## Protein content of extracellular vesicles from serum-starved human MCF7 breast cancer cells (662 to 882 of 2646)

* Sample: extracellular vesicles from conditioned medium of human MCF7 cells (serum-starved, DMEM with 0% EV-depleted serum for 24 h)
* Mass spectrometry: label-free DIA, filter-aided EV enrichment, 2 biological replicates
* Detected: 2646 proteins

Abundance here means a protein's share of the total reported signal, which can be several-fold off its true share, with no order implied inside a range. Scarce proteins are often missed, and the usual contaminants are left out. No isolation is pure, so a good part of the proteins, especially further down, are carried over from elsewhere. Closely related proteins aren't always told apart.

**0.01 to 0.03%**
{"Gene": "A2ML1", "Accession": "A8K2U0", "Protein": "Alpha-2-macroglobulin-like protein 1", "Usual location": "secreted"}
{"Gene": "AACS", "Accession": "Q86V21", "Protein": "Acetoacetyl-CoA synthetase", "Usual location": "cytoplasm and cytosol"}
{"Gene": "ABCE1", "Accession": "P61221", "Protein": "ATP-binding cassette sub-family E member 1", "Usual location": "cytoplasm and mitochondrion"}
{"Gene": "ABI1", "Accession": "Q8IZP0", "Protein": "Abl interactor 1", "Usual location": "cytoplasm and nucleus"}
{"Gene": "ACAT2", "Accession": "Q9BWD1", "Protein": "Acetyl-CoA acetyltransferase, cytosolic", "Usual location": "cytoplasm and cytosol"}
{"Gene": "ACO1", "Accession": "P21399", "Protein": "Cytoplasmic aconitate hydratase", "Usual location": "cytoplasm and cytosol"}
{"Gene": "ACOT7", "Accession": "O00154", "Protein": "Cytosolic acyl coenzyme A thioester hydrolase", "Usual location": "cytoplasm and cytosol"}
{"Gene": "ACP1", "Accession": "P24666", "Protein": "Low molecular weight phosphotyrosine protein phosphatase", "Usual location": "cytoplasm"}
{"Gene": "ACTR1A", "Accession": "P61163", "Protein": "Alpha-centractin", "Usual location": "cytoplasm and cytoskeleton"}
{"Gene": "ADAM10", "Accession": "O14672", "Protein": "Disintegrin and metalloproteinase domain-containing protein 10", "Usual location": "cell membrane and Golgi"}
{"Gene": "ADH5", "Accession": "P11766", "Protein": "Alcohol dehydrogenase class-3", "Usual location": "cytoplasm"}
{"Gene": "ADRM1", "Accession": "Q16186", "Protein": "Proteasomal ubiquitin receptor ADRM1", "Usual location": "cytoplasm and nucleus"}
{"Gene": "AHNAK", "Accession": "Q09666", "Protein": "Neuroblast differentiation-associated protein AHNAK", "Usual location": "nucleus"}
{"Gene": "AIMP1", "Accession": "Q12904", "Protein": "Aminoacyl tRNA synthase complex-interacting multifunctional protein 1", "Usual location": "nucleus and cytoplasm"}
{"Gene": "AIMP2", "Accession": "Q13155", "Protein": "Aminoacyl tRNA synthase complex-interacting multifunctional protein 2", "Usual location": "cytoplasm and cytosol"}
{"Gene": "ALDH16A1", "Accession": "Q8IZ83", "Protein": "Aldehyde dehydrogenase family 16 member A1", "Usual location": ""}
{"Gene": "ALYREF", "Accession": "Q86V81", "Protein": "THO complex subunit 4", "Usual location": "nucleus and cytoplasm"}
{"Gene": "ANKFY1", "Accession": "Q9P2R3", "Protein": "Rabankyrin-5", "Usual location": "cytoplasm and endosome membrane"}
{"Gene": "ANXA5", "Accession": "P08758", "Protein": "Annexin A5", "Usual location": ""}
{"Gene": "AP1S1", "Accession": "P61966", "Protein": "AP-1 complex subunit sigma-1A", "Usual location": "Golgi and cytoplasmic vesicle membrane"}
{"Gene": "APEH", "Accession": "P13798", "Protein": "Acylamino-acid-releasing enzyme", "Usual location": "cytoplasm"}
{"Gene": "APPL2", "Accession": "Q8NEU8", "Protein": "DCC-interacting protein 13-beta", "Usual location": "early endosome membrane and nucleus"}
{"Gene": "ARF3/ARF1", "Accession": "P61204", "Protein": "ADP-ribosylation factor 3", "Usual location": "Golgi and cytoplasm"}
{"Gene": "ARF4", "Accession": "P18085", "Protein": "ADP-ribosylation factor 4", "Usual location": "Golgi and membrane"}
{"Gene": "ARPC1A", "Accession": "Q92747", "Protein": "Actin-related protein 2/3 complex subunit 1A", "Usual location": "cytoplasm and cytoskeleton"}
{"Gene": "ATP6V1A", "Accession": "P38606", "Protein": "V-type proton ATPase catalytic subunit A", "Usual location": "cytoplasm and cytosol"}
{"Gene": "ATP6V1C1", "Accession": "P21283", "Protein": "V-type proton ATPase subunit C 1", "Usual location": "cytoplasmic vesicle and secretory vesicle"}
{"Gene": "BID", "Accession": "P55957", "Protein": "BH3-interacting domain death agonist", "Usual location": "cytoplasm and mitochondrion"}
{"Gene": "BOLA2", "Accession": "Q9H3K6", "Protein": "BolA-like protein 2", "Usual location": "cytoplasm and nucleus"}
{"Gene": "BPIFA1", "Accession": "Q9NP55", "Protein": "BPI fold-containing family A member 1", "Usual location": "secreted"}
{"Gene": "CA2", "Accession": "P00918", "Protein": "Carbonic anhydrase 2", "Usual location": "cytoplasm and cell membrane"}
{"Gene": "CACYBP", "Accession": "Q9HB71", "Protein": "Calcyclin-binding protein", "Usual location": "nucleus and cytoplasm"}
{"Gene": "CAD", "Accession": "P27708", "Protein": "Multifunctional protein CAD", "Usual location": "cytoplasm and nucleus"}
{"Gene": "CAMP", "Accession": "P49913", "Protein": "Cathelicidin antimicrobial peptide", "Usual location": "secreted and vesicle"}
{"Gene": "CD47", "Accession": "Q08722", "Protein": "Leukocyte surface antigen CD47", "Usual location": "cell membrane"}
{"Gene": "CD59", "Accession": "P13987", "Protein": "CD59 glycoprotein", "Usual location": "cell membrane and secreted"}
{"Gene": "CD81", "Accession": "P60033", "Protein": "CD81 antigen", "Usual location": "cell membrane and basolateral cell membrane"}
{"Gene": "CDC42", "Accession": "P60953", "Protein": "Cell division control protein 42 homolog", "Usual location": "cell membrane and cytoplasm"}
{"Gene": "CHD4", "Accession": "Q14839", "Protein": "Chromodomain-helicase-DNA-binding protein 4", "Usual location": "nucleus and cytoplasm"}
{"Gene": "CHMP4B", "Accession": "Q9H444", "Protein": "Charged multivesicular body protein 4b", "Usual location": "cytoplasm and cytosol"}
{"Gene": "COG6", "Accession": "Q9Y2V7", "Protein": "Conserved oligomeric Golgi complex subunit 6", "Usual location": "Golgi"}
{"Gene": "COPE", "Accession": "O14579", "Protein": "Coatomer subunit epsilon", "Usual location": "cytoplasm and Golgi"}
{"Gene": "COPG2", "Accession": "Q9UBF2", "Protein": "Coatomer subunit gamma-2", "Usual location": "cytoplasm and cytosol"}
{"Gene": "CORO1C", "Accession": "Q9ULV4", "Protein": "Coronin-1C", "Usual location": "cell membrane and cell projection"}
{"Gene": "CPA4", "Accession": "Q9UI42", "Protein": "Carboxypeptidase A4", "Usual location": "secreted"}
{"Gene": "CPNE3", "Accession": "O75131", "Protein": "Copine-3", "Usual location": "nucleus and cytoplasm"}
{"Gene": "CPSF7", "Accession": "Q8N684", "Protein": "Cleavage and polyadenylation specificity factor subunit 7", "Usual location": "nucleus and cytoplasm"}
{"Gene": "CSK", "Accession": "P41240", "Protein": "Tyrosine-protein kinase CSK", "Usual location": "cytoplasm and cell membrane"}
{"Gene": "CSNK1A1", "Accession": "P48729", "Protein": "Casein kinase I isoform alpha", "Usual location": "cytoplasm and cytoskeleton"}
{"Gene": "CSNK2A1/CSNK2A3", "Accession": "P68400", "Protein": "Casein kinase II subunit alpha", "Usual location": "nucleus"}
{"Gene": "CSNK2B", "Accession": "P67870", "Protein": "Casein kinase II subunit beta", "Usual location": "nucleus"}
{"Gene": "CSRP1", "Accession": "P21291", "Protein": "Cysteine and glycine-rich protein 1", "Usual location": "nucleus"}
{"Gene": "CST4", "Accession": "P01036", "Protein": "Cystatin-S", "Usual location": "secreted"}
{"Gene": "CTNNA1", "Accession": "P35221", "Protein": "Catenin alpha-1", "Usual location": "cytoplasm and cytoskeleton"}
{"Gene": "CTNNB1", "Accession": "P35222", "Protein": "Catenin beta-1", "Usual location": "cytoplasm and nucleus"}
{"Gene": "CTPS1", "Accession": "P17812", "Protein": "CTP synthase 1", "Usual location": "cytoplasm and cytosol"}
{"Gene": "CTPS2", "Accession": "Q9NRF8", "Protein": "CTP synthase 2", "Usual location": ""}
{"Gene": "CTSH", "Accession": "P09668", "Protein": "Pro-cathepsin H", "Usual location": "lysosome"}
{"Gene": "DDX19A/DDX19B", "Accession": "Q9NUU7", "Protein": "ATP-dependent RNA helicase DDX19A", "Usual location": "cytoplasm and nucleus"}
{"Gene": "DERA", "Accession": "Q9Y315", "Protein": "Deoxyribose-phosphate aldolase", "Usual location": "cytoplasm and cytoplasmic granule"}
{"Gene": "DKC1", "Accession": "O60832", "Protein": "H/ACA ribonucleoprotein complex subunit DKC1", "Usual location": "nucleus and nucleolus"}
{"Gene": "DLG1", "Accession": "Q12959", "Protein": "Disks large homolog 1", "Usual location": "cell membrane and basolateral cell membrane"}
{"Gene": "DNPEP", "Accession": "Q9ULA0", "Protein": "Aspartyl aminopeptidase", "Usual location": "cytoplasm"}
{"Gene": "DPP8", "Accession": "Q6V1X1", "Protein": "Dipeptidyl peptidase 8", "Usual location": "cytoplasm"}
{"Gene": "DSTN", "Accession": "P60981", "Protein": "Destrin", "Usual location": ""}
{"Gene": "DYNC1I2", "Accession": "Q13409", "Protein": "Cytoplasmic dynein 1 intermediate chain 2", "Usual location": "cytoplasm and cytoskeleton"}
{"Gene": "DYNLL1", "Accession": "P63167", "Protein": "Dynein light chain 1, cytoplasmic", "Usual location": "cytoplasm and cytoskeleton"}
{"Gene": "EIF1AX", "Accession": "P47813", "Protein": "Eukaryotic translation initiation factor 1A, X-chromosomal", "Usual location": "cytoplasm"}
{"Gene": "EIF2A", "Accession": "Q9BY44", "Protein": "Eukaryotic translation initiation factor 2A", "Usual location": ""}
{"Gene": "EIF2S2", "Accession": "P20042", "Protein": "Eukaryotic translation initiation factor 2 subunit 2", "Usual location": "cytoplasm and cytosol"}
{"Gene": "ERP44", "Accession": "Q9BS26", "Protein": "Endoplasmic reticulum resident protein 44", "Usual location": "endoplasmic reticulum"}
{"Gene": "FARSA", "Accession": "Q9Y285", "Protein": "Phenylalanine--tRNA ligase alpha subunit", "Usual location": "cytoplasm"}
{"Gene": "FBLN1", "Accession": "P23142", "Protein": "Fibulin-1", "Usual location": "secreted and extracellular space"}
{"Gene": "FEN1", "Accession": "P39748", "Protein": "Flap endonuclease 1", "Usual location": "nucleus and nucleolus"}
{"Gene": "FKBP3", "Accession": "Q00688", "Protein": "Peptidyl-prolyl cis-trans isomerase FKBP3", "Usual location": "nucleus"}
{"Gene": "FUBP3", "Accession": "Q96I24", "Protein": "Far upstream element-binding protein 3", "Usual location": "nucleus"}
{"Gene": "GFPT1", "Accession": "Q06210", "Protein": "Glutamine--fructose-6-phosphate aminotransferase [isomerizing] 1", "Usual location": ""}
{"Gene": "GIPC1", "Accession": "O14908", "Protein": "PDZ domain-containing protein GIPC1", "Usual location": "cytoplasm and membrane"}
{"Gene": "GLO1", "Accession": "Q04760", "Protein": "Lactoylglutathione lyase", "Usual location": ""}
{"Gene": "GM2A", "Accession": "P17900", "Protein": "Ganglioside GM2 activator", "Usual location": "lysosome"}
{"Gene": "GNA11", "Accession": "P29992", "Protein": "Guanine nucleotide-binding protein subunit alpha-11", "Usual location": "cell membrane and cytoplasm"}
{"Gene": "GPD1L", "Accession": "Q8N335", "Protein": "Glycerol-3-phosphate dehydrogenase 1-like protein", "Usual location": "cytoplasm"}
{"Gene": "GPRC5A", "Accession": "Q8NFJ5", "Protein": "Retinoic acid-induced protein 3", "Usual location": "cell membrane and cytoplasmic vesicle membrane"}
{"Gene": "GSTM3", "Accession": "P21266", "Protein": "Glutathione S-transferase Mu 3", "Usual location": "cytoplasm"}
{"Gene": "GYS1", "Accession": "P13807", "Protein": "Glycogen [starch] synthase, muscle", "Usual location": ""}
{"Gene": "H1-10", "Accession": "Q92522", "Protein": "Histone H1.10", "Usual location": "nucleus and chromosome"}
{"Gene": "H1-5", "Accession": "P16401", "Protein": "Histone H1.5", "Usual location": "nucleus and chromosome"}
{"Gene": "HARS1", "Accession": "P12081", "Protein": "Histidine--tRNA ligase, cytoplasmic", "Usual location": "cytoplasm"}
{"Gene": "HCFC1", "Accession": "P51610", "Protein": "Host cell factor 1", "Usual location": "cytoplasm and nucleus"}
{"Gene": "HEXB", "Accession": "P07686", "Protein": "Beta-hexosaminidase subunit beta", "Usual location": "lysosome and cytoplasmic vesicle"}
{"Gene": "HMGCS1", "Accession": "Q01581", "Protein": "Hydroxymethylglutaryl-CoA synthase, cytoplasmic", "Usual location": "cytoplasm"}
{"Gene": "HMGN1", "Accession": "P05114", "Protein": "Non-histone chromosomal protein HMG-14", "Usual location": "nucleus and cytoplasm"}
{"Gene": "HMGN2", "Accession": "P05204", "Protein": "Non-histone chromosomal protein HMG-17", "Usual location": "nucleus and cytoplasm"}
{"Gene": "HNRNPA0", "Accession": "Q13151", "Protein": "Heterogeneous nuclear ribonucleoprotein A0", "Usual location": "nucleus"}
{"Gene": "HNRNPM", "Accession": "P52272", "Protein": "Heterogeneous nuclear ribonucleoprotein M", "Usual location": "nucleus and nucleolus"}
{"Gene": "HNRNPR", "Accession": "O43390", "Protein": "Heterogeneous nuclear ribonucleoprotein R", "Usual location": "nucleus and microsome"}
{"Gene": "HSPA9", "Accession": "P38646", "Protein": "Stress-70 protein, mitochondrial", "Usual location": "mitochondrion and nucleus"}
{"Gene": "HSPH1", "Accession": "Q92598", "Protein": "Heat shock protein 105 kDa", "Usual location": "cytoplasm"}
{"Gene": "IAH1", "Accession": "Q2TAA2", "Protein": "Isoamyl acetate-hydrolyzing esterase 1 homolog", "Usual location": ""}
{"Gene": "IDE", "Accession": "P14735", "Protein": "Insulin-degrading enzyme", "Usual location": "cytoplasm and cytosol"}
{"Gene": "IDI1", "Accession": "Q13907", "Protein": "Isopentenyl-diphosphate Delta-isomerase 1", "Usual location": "peroxisome"}
{"Gene": "IGLL5", "Accession": "B9A064", "Protein": "Immunoglobulin lambda-like polypeptide 5", "Usual location": "secreted"}
{"Gene": "IL36G", "Accession": "Q9NZH8", "Protein": "Interleukin-36 gamma", "Usual location": "cytoplasm and secreted"}
{"Gene": "IRF3", "Accession": "Q14653", "Protein": "Interferon regulatory factor 3", "Usual location": "cytoplasm and nucleus"}
{"Gene": "IST1", "Accession": "P53990", "Protein": "IST1 homolog", "Usual location": "cytoplasmic vesicle and cytoplasm"}
{"Gene": "ITGB1", "Accession": "P05556", "Protein": "Integrin beta-1", "Usual location": "cell membrane and cell projection"}
{"Gene": "KDM1A", "Accession": "O60341", "Protein": "Lysine-specific histone demethylase 1A", "Usual location": "nucleus and chromosome"}
{"Gene": "KIF5B", "Accession": "P33176", "Protein": "Kinesin-1 heavy chain", "Usual location": "cytoplasm and cytoskeleton"}
{"Gene": "KLC1", "Accession": "Q07866", "Protein": "Kinesin light chain 1", "Usual location": "cell projection and growth cone"}
{"Gene": "LAMC1", "Accession": "P11047", "Protein": "Laminin subunit gamma-1", "Usual location": "secreted and extracellular space"}
{"Gene": "LANCL1", "Accession": "O43813", "Protein": "Glutathione S-transferase LANCL1", "Usual location": "cytoplasm and cell membrane"}
{"Gene": "LASP1", "Accession": "Q14847", "Protein": "LIM and SH3 domain protein 1", "Usual location": "cytoplasm and cell cortex"}
{"Gene": "LCP1", "Accession": "P13796", "Protein": "Plastin-2", "Usual location": "cytoplasm and cytoskeleton"}
{"Gene": "LGALS3BP", "Accession": "Q08380", "Protein": "Galectin-3-binding protein", "Usual location": "secreted and extracellular space"}
{"Gene": "LUC7L", "Accession": "Q9NQ29", "Protein": "Putative RNA-binding protein Luc7-like 1", "Usual location": ""}
{"Gene": "LUC7L3", "Accession": "O95232", "Protein": "Luc7-like protein 3", "Usual location": "nucleus"}
{"Gene": "MACROH2A1", "Accession": "O75367", "Protein": "Core histone macro-H2A.1", "Usual location": "nucleus and chromosome"}
{"Gene": "MAPK1", "Accession": "P28482", "Protein": "Mitogen-activated protein kinase 1", "Usual location": "cytoplasm and cytoskeleton"}
{"Gene": "MAPRE1", "Accession": "Q15691", "Protein": "Microtubule-associated protein RP/EB family member 1", "Usual location": "cytoplasm and cytoskeleton"}
{"Gene": "MDH2", "Accession": "P40926", "Protein": "Malate dehydrogenase, mitochondrial", "Usual location": "mitochondrion"}
{"Gene": "MGAT1", "Accession": "P26572", "Protein": "Alpha-1,3-mannosyl-glycoprotein 2-beta-N-acetylglucosaminyltransferase", "Usual location": "Golgi and cytoplasm"}
{"Gene": "MRTO4", "Accession": "Q9UKD2", "Protein": "mRNA turnover protein 4 homolog", "Usual location": "nucleus and nucleolus"}
{"Gene": "MSH2", "Accession": "P43246", "Protein": "DNA mismatch repair protein Msh2", "Usual location": "nucleus and chromosome"}
{"Gene": "MTA2", "Accession": "O94776", "Protein": "Metastasis-associated protein MTA2", "Usual location": "nucleus"}
{"Gene": "MYLK2", "Accession": "Q9H1R3", "Protein": "Myosin light chain kinase 2, skeletal/cardiac muscle", "Usual location": "cytoplasm"}
{"Gene": "MYO1B", "Accession": "O43795", "Protein": "Unconventional myosin-Ib", "Usual location": ""}
{"Gene": "MYO1C", "Accession": "O00159", "Protein": "Unconventional myosin-Ic", "Usual location": "cytoplasm and nucleus"}
{"Gene": "NAPRT", "Accession": "Q6XQN6", "Protein": "Nicotinate phosphoribosyltransferase", "Usual location": "cytoplasm and cytosol"}
{"Gene": "NCCRP1", "Accession": "Q6ZVX7", "Protein": "F-box only protein 50", "Usual location": "cytoplasm"}
{"Gene": "NCKAP1", "Accession": "Q9Y2A7", "Protein": "Nck-associated protein 1", "Usual location": "cell membrane and cell projection"}
{"Gene": "NEU1", "Accession": "Q99519", "Protein": "Sialidase-1", "Usual location": "lysosome and cell membrane"}
{"Gene": "NUDCD1", "Accession": "Q96RS6", "Protein": "NudC domain-containing protein 1", "Usual location": "cytoplasm and nucleus"}
{"Gene": "P4HB", "Accession": "P07237", "Protein": "Protein disulfide-isomerase", "Usual location": "endoplasmic reticulum and melanosome"}
{"Gene": "PABPC4", "Accession": "Q13310", "Protein": "Polyadenylate-binding protein 4", "Usual location": "cytoplasm"}
{"Gene": "PABPN1", "Accession": "Q86U42", "Protein": "Polyadenylate-binding protein 2", "Usual location": "nucleus and cytoplasm"}
{"Gene": "PAFAH1B1", "Accession": "P43034", "Protein": "Platelet-activating factor acetylhydrolase IB subunit beta", "Usual location": "cytoplasm and cytoskeleton"}
{"Gene": "PAICS", "Accession": "P22234", "Protein": "Bifunctional phosphoribosylaminoimidazole carboxylase/phosphoribosylaminoimidazole succinocarboxamide synthetase", "Usual location": ""}
{"Gene": "PAPSS1", "Accession": "O43252", "Protein": "Bifunctional 3'-phosphoadenosine 5'-phosphosulfate synthase 1", "Usual location": ""}
{"Gene": "PAXX", "Accession": "Q9BUH6", "Protein": "Protein PAXX", "Usual location": "nucleus and chromosome"}
{"Gene": "PCYT1A", "Accession": "P49585", "Protein": "Choline-phosphate cytidylyltransferase A", "Usual location": "cytoplasm and cytosol"}
{"Gene": "PDCD10", "Accession": "Q9BUL8", "Protein": "Programmed cell death protein 10", "Usual location": "cytoplasm and Golgi"}
{"Gene": "PLAA", "Accession": "Q9Y263", "Protein": "Phospholipase A-2-activating protein", "Usual location": "nucleus and cytoplasm"}
{"Gene": "PLOD3", "Accession": "O60568", "Protein": "Multifunctional procollagen lysine hydroxylase and glycosyltransferase LH3", "Usual location": "rough endoplasmic reticulum and endoplasmic reticulum"}
{"Gene": "PPCS", "Accession": "Q9HAB8", "Protein": "Phosphopantothenate--cysteine ligase", "Usual location": ""}
{"Gene": "PPP1CB", "Accession": "P62140", "Protein": "Serine/threonine-protein phosphatase PP1-beta catalytic subunit", "Usual location": "cytoplasm and nucleus"}
{"Gene": "PPP3CA", "Accession": "Q08209", "Protein": "Protein phosphatase 3 catalytic subunit alpha", "Usual location": "cytoplasm and cell membrane"}
{"Gene": "PREP", "Accession": "P48147", "Protein": "Prolyl endopeptidase", "Usual location": "cytoplasm"}
{"Gene": "PRKAR1A", "Accession": "P10644", "Protein": "cAMP-dependent protein kinase type I-alpha regulatory subunit", "Usual location": "cell membrane"}
{"Gene": "PRKAR2A", "Accession": "P13861", "Protein": "cAMP-dependent protein kinase type II-alpha regulatory subunit", "Usual location": "cytoplasm and cell membrane"}
{"Gene": "PRPF3", "Accession": "O43395", "Protein": "U4/U6 small nuclear ribonucleoprotein Prp3", "Usual location": "nucleus"}
{"Gene": "PRPF4", "Accession": "O43172", "Protein": "U4/U6 small nuclear ribonucleoprotein Prp4", "Usual location": "nucleus"}
{"Gene": "PRPF40A", "Accession": "O75400", "Protein": "Pre-mRNA-processing factor 40 homolog A", "Usual location": "nucleus"}
{"Gene": "PSMA1", "Accession": "P25786", "Protein": "Proteasome subunit alpha type-1", "Usual location": "cytoplasm and nucleus"}
{"Gene": "PSMA2", "Accession": "P25787", "Protein": "Proteasome subunit alpha type-2", "Usual location": "cytoplasm and nucleus"}
{"Gene": "PSMA6", "Accession": "P60900", "Protein": "Proteasome subunit alpha type-6", "Usual location": "cytoplasm and nucleus"}
{"Gene": "PSMD1", "Accession": "Q99460", "Protein": "26S proteasome non-ATPase regulatory subunit 1", "Usual location": ""}
{"Gene": "PSMD7", "Accession": "P51665", "Protein": "26S proteasome non-ATPase regulatory subunit 7", "Usual location": ""}
{"Gene": "PSMD8", "Accession": "P48556", "Protein": "26S proteasome non-ATPase regulatory subunit 8", "Usual location": ""}
{"Gene": "PSMD9", "Accession": "O00233", "Protein": "26S proteasome non-ATPase regulatory subunit 9", "Usual location": ""}
{"Gene": "PSME1", "Accession": "Q06323", "Protein": "Proteasome activator complex subunit 1", "Usual location": ""}
{"Gene": "RAB14", "Accession": "P61106", "Protein": "Ras-related protein Rab-14", "Usual location": "recycling endosome and early endosome membrane"}
{"Gene": "RAB35", "Accession": "Q15286", "Protein": "Ras-related protein Rab-35", "Usual location": "cell membrane and membrane"}
{"Gene": "RAD23B", "Accession": "P54727", "Protein": "UV excision repair protein RAD23 homolog B", "Usual location": "nucleus and cytoplasm"}
{"Gene": "RBBP4", "Accession": "Q09028", "Protein": "Histone-binding protein RBBP4", "Usual location": "nucleus and chromosome"}
{"Gene": "RBM12", "Accession": "Q9NTZ6", "Protein": "RNA-binding protein 12", "Usual location": "nucleus"}
{"Gene": "RBM4B/RBM4", "Accession": "Q9BQ04", "Protein": "RNA-binding protein 4B", "Usual location": "nucleus and nucleolus"}
{"Gene": "RECQL", "Accession": "P46063", "Protein": "ATP-dependent DNA helicase Q1", "Usual location": "nucleus"}
{"Gene": "RO60", "Accession": "P10155", "Protein": "RNA-binding protein RO60", "Usual location": "cytoplasm"}
{"Gene": "RPL37A", "Accession": "P61513", "Protein": "Large ribosomal subunit protein eL43", "Usual location": "cytoplasm"}
{"Gene": "RPLP2", "Accession": "P05387", "Protein": "Large ribosomal subunit protein P2", "Usual location": ""}
{"Gene": "RPP38", "Accession": "P78345", "Protein": "Ribonuclease P protein subunit p38", "Usual location": "nucleus and nucleolus"}
{"Gene": "RPS6KB1", "Accession": "P23443", "Protein": "Ribosomal protein S6 kinase beta-1", "Usual location": "synapse and synaptosome"}
{"Gene": "RTCB", "Accession": "Q9Y3I0", "Protein": "RNA-splicing ligase RtcB homolog", "Usual location": "nucleus and cytoplasm"}
{"Gene": "SEC13", "Accession": "P55735", "Protein": "Protein SEC13 homolog", "Usual location": "cytoplasmic vesicle and copii-coated vesicle membrane"}
{"Gene": "SELENBP1", "Accession": "Q13228", "Protein": "Methanethiol oxidase", "Usual location": "nucleus and cytoplasm"}
{"Gene": "SEMA4C", "Accession": "Q9C0C4", "Protein": "Semaphorin-4C", "Usual location": "postsynaptic density membrane and cytoplasmic vesicle"}
{"Gene": "SEPTIN11", "Accession": "Q9NVA2", "Protein": "Septin-11", "Usual location": "cytoplasm and cytoskeleton"}
{"Gene": "SERBP1", "Accession": "Q8NC51", "Protein": "SERPINE1 mRNA-binding protein 1", "Usual location": "cytoplasm and nucleus"}
{"Gene": "SERPINB8", "Accession": "P50452", "Protein": "Serpin B8", "Usual location": "cytoplasm"}
{"Gene": "SF3A1", "Accession": "Q15459", "Protein": "Splicing factor 3A subunit 1", "Usual location": "nucleus"}
{"Gene": "SLC3A2", "Accession": "P08195", "Protein": "Amino acid transporter heavy chain SLC3A2", "Usual location": "apical cell membrane and cell membrane"}
{"Gene": "SLC7A5", "Accession": "Q01650", "Protein": "Large neutral amino acids transporter small subunit 1", "Usual location": "apical cell membrane and cell membrane"}
{"Gene": "SMARCA5", "Accession": "O60264", "Protein": "SWI/SNF-related matrix-associated actin-dependent regulator of chromatin subfamily A member 5", "Usual location": "nucleus and chromosome"}
{"Gene": "SMARCC2", "Accession": "Q8TAQ2", "Protein": "SWI/SNF complex subunit SMARCC2", "Usual location": "nucleus"}
{"Gene": "SMARCD1", "Accession": "Q96GM5", "Protein": "SWI/SNF-related matrix-associated actin-dependent regulator of chromatin subfamily D member 1", "Usual location": "nucleus"}
{"Gene": "SMC1A", "Accession": "Q14683", "Protein": "Structural maintenance of chromosomes protein 1A", "Usual location": "nucleus and chromosome"}
{"Gene": "SNRPB2", "Accession": "P08579", "Protein": "U2 small nuclear ribonucleoprotein B''", "Usual location": "nucleus"}
{"Gene": "SNX12", "Accession": "Q9UMY4", "Protein": "Sorting nexin-12", "Usual location": "membrane"}
{"Gene": "SNX27", "Accession": "Q96L92", "Protein": "Sorting nexin-27", "Usual location": "early endosome membrane and cytoplasm"}
{"Gene": "SRP14", "Accession": "P37108", "Protein": "Signal recognition particle 14 kDa protein", "Usual location": "cytoplasm"}
{"Gene": "SRRT", "Accession": "Q9BXP5", "Protein": "Serrate RNA effector molecule homolog", "Usual location": "nucleus and nucleoplasm"}
{"Gene": "STAT1", "Accession": "P42224", "Protein": "Signal transducer and activator of transcription 1-alpha/beta", "Usual location": "cytoplasm and nucleus"}
{"Gene": "STC2", "Accession": "O76061", "Protein": "Stanniocalcin-2", "Usual location": "secreted"}
{"Gene": "STRAP", "Accession": "Q9Y3F4", "Protein": "Serine-threonine kinase receptor-associated protein", "Usual location": "cytoplasm and nucleus"}
{"Gene": "SULT2B1", "Accession": "O00204", "Protein": "Sulfotransferase 2B1", "Usual location": "cytoplasm and cytosol"}
{"Gene": "SUPT5H", "Accession": "O00267", "Protein": "Transcription elongation factor SPT5", "Usual location": "nucleus"}
{"Gene": "SYNGR2", "Accession": "O43760", "Protein": "Synaptogyrin-2", "Usual location": "cytoplasmic vesicle membrane and cytoplasmic vesicle"}
{"Gene": "TGFBI", "Accession": "Q15582", "Protein": "Transforming growth factor-beta-induced protein ig-h3", "Usual location": "secreted and extracellular space"}
{"Gene": "TIMP3", "Accession": "P35625", "Protein": "Metalloproteinase inhibitor 3", "Usual location": "secreted and extracellular space"}
{"Gene": "TJP2", "Accession": "Q9UDY2", "Protein": "Tight junction protein 2", "Usual location": "cell junction and adherens junction"}
{"Gene": "TMED9", "Accession": "Q9BVK6", "Protein": "Transmembrane emp24 domain-containing protein 9", "Usual location": "endoplasmic reticulum and Golgi"}
{"Gene": "TOP2A", "Accession": "P11388", "Protein": "DNA topoisomerase 2-alpha", "Usual location": "cytoplasm and nucleus"}
{"Gene": "TPM4", "Accession": "P67936", "Protein": "Tropomyosin alpha-4 chain", "Usual location": "cytoplasm and cytoskeleton"}
{"Gene": "TPP2", "Accession": "P29144", "Protein": "Tripeptidyl-peptidase 2", "Usual location": "cytoplasm and nucleus"}
{"Gene": "TUBB6", "Accession": "Q9BUF5", "Protein": "Tubulin beta-6 chain", "Usual location": "cytoplasm and cytoskeleton"}
{"Gene": "TXNL1", "Accession": "O43396", "Protein": "Thioredoxin-like protein 1", "Usual location": "cytoplasm and nucleus"}
{"Gene": "UBE2D3", "Accession": "P61077", "Protein": "Ubiquitin-conjugating enzyme E2 D3", "Usual location": "cell membrane and endosome membrane"}
{"Gene": "UCHL3", "Accession": "P15374", "Protein": "Ubiquitin carboxyl-terminal hydrolase isozyme L3", "Usual location": "cytoplasm"}
{"Gene": "UNC45A", "Accession": "Q9H3U1", "Protein": "Protein unc-45 homolog A", "Usual location": "cytoplasm and perinuclear region"}
{"Gene": "USP7", "Accession": "Q93009", "Protein": "Ubiquitin carboxyl-terminal hydrolase 7", "Usual location": "nucleus and cytoplasm"}
{"Gene": "VARS1", "Accession": "P26640", "Protein": "Valine--tRNA ligase", "Usual location": ""}
{"Gene": "VASP", "Accession": "P50552", "Protein": "Vasodilator-stimulated phosphoprotein", "Usual location": "cytoplasm and cytoskeleton"}
{"Gene": "VPS26A", "Accession": "O75436", "Protein": "Vacuolar protein sorting-associated protein 26A", "Usual location": "cytoplasm and endosome membrane"}
{"Gene": "WARS1", "Accession": "P23381", "Protein": "Tryptophan--tRNA ligase, cytoplasmic", "Usual location": "cytoplasm"}
{"Gene": "WDR77", "Accession": "Q9BQA1", "Protein": "Methylosome protein WDR77", "Usual location": "nucleus and cytoplasm"}
{"Gene": "XPO1", "Accession": "O14980", "Protein": "Exportin-1", "Usual location": "cytoplasm and nucleus"}
{"Gene": "YES1", "Accession": "P07947", "Protein": "Tyrosine-protein kinase Yes", "Usual location": "cell membrane and cytoplasm"}
{"Gene": "YTHDF2", "Accession": "Q9Y5A9", "Protein": "YTH domain-containing family protein 2", "Usual location": "cytoplasm and cytosol"}
{"Gene": "ZC3H15", "Accession": "Q8WU90", "Protein": "Zinc finger CCCH domain-containing protein 15", "Usual location": "cytoplasm and nucleus"}
{"Gene": "ZNF185", "Accession": "O15231", "Protein": "Zinc finger protein 185", "Usual location": "cytoplasm and cytoskeleton"}
{"Gene": "ZRANB2", "Accession": "O95218", "Protein": "Zinc finger Ran-binding domain-containing protein 2", "Usual location": "nucleus"}